**Rattus norvegicus Rhoa (Transforming protein RhoA)**

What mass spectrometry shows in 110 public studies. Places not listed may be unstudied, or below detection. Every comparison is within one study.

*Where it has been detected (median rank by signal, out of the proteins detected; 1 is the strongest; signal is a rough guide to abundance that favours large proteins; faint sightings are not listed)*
spleen; no. 78 of 2600 (1 study)
glomerulus; no. 140 of 6200 (1 study)
NR8383 cells; no. 140 of 3700 (2 studies, 43 to 230)
lung; no. 200 of 5100 (3 studies, 90 to 280)
trigeminal ganglion; no. 220 of 4800 (1 study)
PC12 cells; no. 200 of 3600 (3 studies, 190 to 650)
kidney tubules; no. 260 of 5900 (1 study)
spinal cord; no. 270 of 5500 (4 studies, 120 to 590)
medial amygdala; no. 260 of 4500 (1 study)
astrocytes; no. 120 of 780 (1 study)
kidney; no. 280 of 4000 (6 studies, 190 to 560)
C6 cells; no. 150 of 1100 (2 studies, 120 to 190)
cerebral cortex; no. 300 of 3900 (1 study)
blood; no. 180 of 1400 (1 study)
brain; no. 300 of 3000 (8 studies, middle half 190 to 460)
frontal cortex; no. 420 of 5800 (2 studies, 290 to 540)
cardiomyocytes; no. 330 of 3500 (4 studies, 240 to 770)
urine; no. 240 of 1900 (1 study)
NR8383 macrophages; no. 220 of 1300 (1 study)
INS-1 cells; no. 470 of 5000 (1 study)
neocortex; no. 400 of 3300 (1 study)
skin; no. 200 of 780 (1 study)
testis; no. 390 of 3000 (4 studies, 260 to 870)
submandibular gland; no. 500 of 4700 (1 study)
hippocampus; no. 470 of 4200 (10 studies, middle half 320 to 790)
colon; no. 310 of 1800 (1 study)
INS-1 832/13 cells; no. 430 of 3200 (1 study)
atrial cardiomyocytes; no. 510 of 4400 (1 study)
cultured neuronal cells; no. 610 of 6300 (1 study)
cortical neurons; no. 450 of 3300 (2 studies, 95 to 800)
R28 cells; no. 520 of 4200 (1 study)
cardiomyocyte-neuron co-culture; no. 420 of 2500 (1 study)
spinal dorsal horn; no. 360 of 1700 (1 study)
right ventricle; no. 500 of 3200 (2 studies, 360 to 630)
lateral septum; no. 550 of 3800 (1 study)
right atrium; no. 700 of 5700 (1 study)
neurointermediate lobe of pituitary; no. 810 of 7400 (2 studies, 510 to 1100)
ovary; no. 460 of 2400 (1 study)
muscle; no. 360 of 1400 (1 study)
medial prefrontal cortex; no. 650 of 4500 (1 study)
left ventricle; no. 720 of 5400 (1 study)
bone marrow mesenchymal stromal cells; no. 850 of 7300 (1 study)
primitive heart tube; no. 850 of 7100 (1 study)
skeletal muscle; no. 520 of 2600 (2 studies, 360 to 680)
heart primordium; no. 970 of 7200 (1 study)
left atrium; no. 860 of 5600 (1 study)
retina; no. 310 of 690 (1 study)
thymus; no. 740 of 3800 (1 study)
cardiac fibroblasts; no. 670 of 2800 (1 study)
heart left ventricle; no. 750 of 3300 (4 studies, 470 to 1600)
liver; no. 760 of 3300 (12 studies, middle half 390 to 850)
nucleus accumbens; no. 1000 of 5900 (2 studies, 350 to 1800)
heart; no. 630 of 2100 (14 studies, middle half 490 to 940)
oligodendrocyte precursor cells; no. 810 of 3400 (1 study)
cochlea; no. 630 of 2000 (1 study)
primary hepatocytes; no. 660 of 2200 (1 study)
RCS cells; no. 870 of 3400 (1 study)
heart ventricle; no. 700 of 2100 (1 study)
liver microtissues; no. 460 of 880 (1 study)
bronchoalveolar lavage fluid; no. 520 of 1100 (1 study)
spermatocytes; no. 1200 of 4300 (1 study)
Sertoli cells; no. 1300 of 4400 (1 study)
spermatids; no. 1300 of 4200 (1 study)
plantaris muscle; no. 690 of 1100 (1 study)
visual cortex; no. 1100 of 1900 (1 study)

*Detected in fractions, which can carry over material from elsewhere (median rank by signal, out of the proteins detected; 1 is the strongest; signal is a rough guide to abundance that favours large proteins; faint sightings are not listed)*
L6 myoblasts, membranes; no. 77 of 6200 (1 study)
cultured neuronal cells, culture medium; no. 140 of 2900 (1 study)
cultured neurons, membranes; no. 260 of 2300 (1 study)
NR8383 cells, culture medium; no. 170 of 780 (1 study)
prefrontal cortex, synaptosol; no. 180 of 850 (1 study)
frontal cortex, synaptosomes; no. 500 of 6700 (1 study)
striatum, membranes; no. 380 of 2400 (1 study)
prefrontal cortex, non-synaptic mitochondria; no. 250 of 960 (1 study)
PC12 cells, culture medium; no. 320 of 1600 (2 studies, 290 to 350)
prefrontal cortex, cytosol; no. 280 of 1200 (2 studies)
prefrontal cortex, synaptosomes; no. 350 of 1800 (1 study)
liver, microsomes; no. 700 of 5400 (1 study)
cardiomyocytes, membranes and myofilaments; no. 410 of 1500 (1 study)
hippocampus, synaptoneurosomes; no. 970 of 3800 (1 study)

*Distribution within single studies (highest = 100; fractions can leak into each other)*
spleen 100, lung 93, brain 78, kidney 71, down to testis 26
lung 100, kidney 64, skeletal muscle 40, testis 29
brain 100, kidney 77, testis 49, liver 47

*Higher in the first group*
heart tissue of rats | 15 days vs day of myocardial infarction, untreated | 1.6x (n=3)

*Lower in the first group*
membrane-enriched fraction of rat L6 myoblast cell line differentiated into myotubes | 3 days of differentiation vs undifferentiated myoblasts | 1.4x (n=3)
membrane-enriched fraction of rat L6 myoblast cell line differentiated into myotubes | 7-day myotubes vs undifferentiated myoblasts | 1.8x (n=3)

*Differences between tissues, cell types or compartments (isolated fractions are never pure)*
Rattus norvegicus brain | synaptic vesicle fraction vs synaptosome fraction | 3.6x lower (n=3)
Rattus norvegicus | brain vs liver | 2.1x higher (n=3)
Rattus norvegicus | kidney vs liver | 1.6x higher (n=3)
Rattus norvegicus | testis vs kidney | 2.1x lower (n=4)